## Mus musculus Msi1 RNA-binding protein Musashi homolog 1

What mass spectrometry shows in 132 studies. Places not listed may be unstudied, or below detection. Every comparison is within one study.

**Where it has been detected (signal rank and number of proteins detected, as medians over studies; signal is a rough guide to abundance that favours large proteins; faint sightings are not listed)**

- neocortex  #410 of 5100 (1 study)
- neural retina  #610 of 6200 (2 studies, 420 to 810)
- retinal progenitor cells  #600 of 4700 (1 study)
- cone photoreceptors  #320 of 1100 (1 study)
- rod photoreceptors  #330 of 1100 (1 study)
- embryonic cerebral cortex  #920 of 6200 (2 studies, 440 to 1400)
- head  #890 of 5800 (1 study)
- retina  #700 of 3100 (15 studies, middle half 550 to 890)
- somites  #1100 of 7500 (1 study)
- neural progenitor cells  #630 of 2400 (3 studies, 430 to 1500)
- anterior presomitic mesoderm  #1200 of 7500 (1 study)
- posterior presomitic mesoderm  #1200 of 7400 (1 study)
- astrocytes  #1300 of 6800 (2 studies, 680 to 2000)
- embryo head  #1400 of 7400 (1 study)
- lens  #1100 of 3100 (2 studies, 900 to 1300)
- neural stem cells  #1200 of 3600 (4 studies, 340 to 1900)
- spermatogonia  #1600 of 5900 (2 studies, 1300 to 1900)
- embryo  #1700 of 5700 (1 study)
- Paneth cells (Mus musculus with Salmonella enterica)  #1500 of 4600 (1 study)
- Paneth cells  #1700 of 4600 (1 study)
- lens fiber cells  #1200 of 2300 (1 study)
- cortical neurons (Mus musculus with West Nile virus)  #1900 of 4800 (1 study)
- Neuro-2a cells  #2400 of 6900 (3 studies, 1800 to 3600)
- cortico-hippocampal neurons  #1800 of 3800 (1 study)
- forebrain  #2700 of 7600 (1 study)
- cortical cultures  #2100 of 4200 (1 study)
- pericytes  #2300 of 5000 (1 study)
- testis  #3000 of 7800 (4 studies, 1300 to 4300)
- CGR8 cells  #2700 of 6000 (1 study)
- neuroblastoma tumor  #3200 of 8200 (2 studies, 3000 to 3300)
- spinal cord stem cell cultures  #2500 of 4900 (1 study)
- embryonic fibroblasts  #3500 of 8900 (2 studies, 3400 to 3600)
- cortical GFP-negative cells  #2500 of 4700 (1 study)
- spermatocytes  #3100 of 7000 (1 study)
- spinal cord neural stem cells  #2800 of 5400 (1 study)
- cortical astrocytes  #3100 of 6500 (1 study)
- cortical neurons  #3000 of 5800 (6 studies, 1600 to 5700)
- NSC-34 cells  #3200 of 6300 (1 study)
- GT1-7 cells  #2600 of 4200 (1 study)
- thalamus  #3800 of 8800 (1 study)
- lung fibroblasts  #3400 of 7100 (1 study)
- embryonic stem cells  #3200 of 6200 (10 studies, middle half 2900 to 4200)
- ovary  #3700 of 7900 (1 study)
- pluripotent stem cells  #3600 of 7000 (1 study)
- cerebellum  #3500 of 6300 (6 studies, 1900 to 3600)
- brain endothelial cells  #3500 of 6400 (2 studies, 3200 to 3900)
- lung adenocarcinoma cells  #3300 of 5500 (1 study)
- lung tumor  #3000 of 4400 (1 study)
- dentate gyrus  #3200 of 4700 (1 study)
- midbrain  #3300 of 5100 (1 study)
- brain  #3800 of 6400 (14 studies, middle half 3000 to 4400)
- pancreatic epithelial cells  #3700 of 5400 (1 study)
- hippocampus  #4100 of 6600 (7 studies, 2700 to 4700)
- gastruloids  #3800 of 5500 (1 study)
- kidney  #4500 of 7500 (2 studies, 3700 to 5300)
- cerebral cortex  #4600 of 7000 (3 studies, 1000 to 4700)
- primary neurons  #5600 of 9200 (1 study)

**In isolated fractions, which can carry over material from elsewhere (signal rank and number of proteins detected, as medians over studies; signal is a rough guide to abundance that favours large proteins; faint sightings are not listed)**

- retina outer nuclear layer, outer nuclear layer  #330 of 3200 (1 study)
- neocortex, polysomes  #280 of 2000 (1 study)
- retina photoreceptor segments, photoreceptor segments  #410 of 3000 (1 study)
- frontal cortex, synaptosomes  #560 of 3000 (1 study)
- neocortex, 80S ribosomes  #580 of 2200 (1 study)

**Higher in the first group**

- B cells purified from lymph nodes of adult C57BL/6 mice | anti-IgM + anti-CD40 + IL-4 (40 h) vs naive | 1.6x (n=3)
- B cells purified from lymph nodes of adult C57BL/6 mice | anti-IgM + IL-4 (40 h) vs naive | 3.4x (n=3)
- corpus callosum of mice | lysolecithin lesion at 7 dpi vs no injection | 1.6x (n=4)
- corpus callosum of mice | lysolecithin lesion at 14 dpi vs no injection | 2x (n=5)
- chromatin purified by SPACE from 46C mouse embryonic stem cells | 2i + LIF medium vs serum + LIF medium | 2x (n=2)
- mouse embryonic stem cell-derived gastruloids | 72 h vs 0 h | 2.2x (n=3)
- mouse embryonic stem cell-derived gastruloids | 96 h vs 0 h | 3.5x (n=3)
- mouse embryonic stem cell-derived gastruloids | 120 h vs 0 h | 6.5x (n=3)
- testes of adult mice | Mov10l1 conditional knockout vs littermate control | 1.7x (n=5)
- testis of six-week-old male C57 mice | NHWD870 (4 mg/kg, 3 weeks) vs untreated | 1.4x (n=3)

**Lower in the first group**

- splenic B cells from Cd23-cre mice activated for 24 h on CD40L-expressing feeder cells with IL-4 | Eif4a1 knockout vs wild type | quantified only in Control (n=3)
- splenic CD23+ B cells from mice, purified and stimulated in vitro | TLR9 ligand added vs none, in wild-type B cells stimulated with anti-IgM and anti-CD40 | 84x (n=4)
- splenic CD23+ B cells from mice, purified and stimulated in vitro | TLR9 ligand added vs none, in Rock1 knockout B cells stimulated with anti-IgM and anti-CD40 | 15x (n=4)
- mouse embryonic stem cells (E14TG2a) differentiated towards epiblast-like cells | 24 h of epiblast-like cell induction vs untreated | 2.2x (n=4)
- mouse embryonic stem cells (E14TG2a) differentiated towards epiblast-like cells | 48 h of epiblast-like cell induction vs untreated | 2.1x (n=4)
- mouse E14Tg2a embryonic stem cells | serum/LIF steady state vs 2iL ground state | 3.5x (n=3)
- mouse E14Tg2a embryonic stem cells | epiblast-like stem cells (72 h) vs 2iL ground state | 2.8x (n=3)
- mouse E14Tg2a embryonic stem cells | 2iL to serum/LIF for 1 day vs 2iL | 2.5x (n=3)
- mouse E14Tg2a embryonic stem cells | 2iL to serum/LIF for 3 days vs 2iL | 3.2x (n=3); this study has 2 more such comparisons
- quiescent primary lung fibroblasts from mice, grown to confluence in culture | 450 mOsm/l medium vs 350 mOsm/l control, both at 37 °C | 1.6x (n=2)
- quiescent primary lung fibroblasts from mice, grown to confluence in culture | 32 °C vs 37 °C, both in 350 mOsm/l medium | 1.4x (n=2)
- neocortex lysate of CD-1 mice | E15.5 vs E14 | 2.1x (n=3)
- neocortex lysate of CD-1 mice | P0 vs E17 | 1.7x (n=3)
- polysome fraction from neocortex of CD-1 mice | E17 vs E15.5 | 1.7x (n=3)
- neural stem cells differentiated in culture from mouse E14 embryonic stem cells | Mettl9 knockout vs wild type | 4.6x (n=3)
- retinas of young adult C57BL/6J mice raised in the dark until P28 then in cyclic light | rd10 retinal degeneration vs wild type | 1.7x (n=6)
- sorted male germ cells from mouse testis | zygotene vs leptotene spermatocytes | 46x (n=3)

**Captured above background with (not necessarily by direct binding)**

- RNA-bound peptides from brain cells of 12-week-old wild-type and R6/2 Huntington's disease model mice | UV cross-linked vs non-cross-linked, wild type | quantified only in WT UV (n=5)
- RNA-bound peptides from brain cells of 12-week-old wild-type and R6/2 Huntington's disease model mice | UV cross-linked vs non-cross-linked, R6/2 model | 150x (n=5)
- lysates of differentiated mouse CAD cells | NET RNA probe pull-down vs FLUC RNA probe pull-down | 4.9x (n=4)
- lysates of differentiated mouse CAD cells | TRAK RNA probe pull-down vs FLUC RNA probe pull-down | 4.3x (n=4)
- immunoprecipitates from E11.5 mouse embryos | IFT140 pull-down vs GFP control pull-down, in Wdr35 knockout embryos | 2.1x (n=6)
- nuclear extracts of mouse embryonic stem cells incubated with beads | Klf2 pull-down vs control pull-down | quantified only in Klf2 pull-down (n=2, technical repeats)
- lysates of differentiated mouse Neuro-2a cells | NET RNA probe pull-down vs FLUC RNA probe pull-down | 3.4x (n=4)
- lysates of differentiated mouse Neuro-2a cells | TRAK RNA probe pull-down vs FLUC RNA probe pull-down | 3.7x (n=4)
- co-immunoprecipitations from mouse N2A cells expressing HA-tagged human SFPQ variants or empty vector | wild-type SFPQ pull-down vs empty vector | 4.1x (n=4)
- co-immunoprecipitations from mouse N2A cells expressing HA-tagged human SFPQ variants or empty vector | altSFPQ pull-down vs empty vector | 4.5x (n=4)
- co-immunoprecipitations from mouse N2A cells expressing HA-tagged human SFPQ variants or empty vector | NLS-truncated SFPQ pull-down vs empty vector | 4.2x (n=4)
- co-immunoprecipitations from mouse N2A cells expressing HA-tagged human SFPQ variants or empty vector | wild-type SFPQ pull-down vs empty vector, both under oxidative stress | 3.3x (n=4); this study has 2 more such comparisons
- streptavidin pull-downs with biotinylated RNA oligonucleotides from lysate of mouse NSC-34 cells | Biotin-pd7SK pull-down vs scrambled Biotin-scr control | 2.4x (n=3)
- streptavidin pull-downs of biotinylated proteins from mouse RAW264.7 macrophage cells expressing TurboID | TurboID-TTP pull-down vs TurboID alone, both after LPS for 4 h | 5.7x (n=3)
- anti-DDX41 or IgG immunoprecipitates from mouse retina | anti-DDX41 pull-down from wild-type vs IgG control pull-down | 2.3x (n=4)

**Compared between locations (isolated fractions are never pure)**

- Mus musculus | cerebellum vs frontal cortex | 1.9x higher (n=8)
- Mus musculus | dorsal spinal cord vs dorsal root ganglia | 2.2x higher (n=6)
- FACS-sorted cells from mouse embryonic stem cell-derived gastruloids | BFP-positive vs reporter-negative cells | 4.1x lower (n=3)
- FACS-sorted cells from mouse embryonic stem cell-derived gastruloids | RFP-positive vs reporter-negative cells | 1.5x lower (n=3)

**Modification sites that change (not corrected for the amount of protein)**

- S15 phosphorylation (Q61474): quiescent primary lung fibroblasts from mice, grown to confluence in culture | 450 mOsm/l medium vs 350 mOsm/l control, both at 37 °C | 1.6x higher (n=2)
- S191 phosphorylation (Q61474): ULK1/ULK2 double knockout mouse embryonic fibroblasts | HBSS starvation (1 h) vs fed DMEM, in ULK1-re-expressing cells | 1.8x higher (n=5)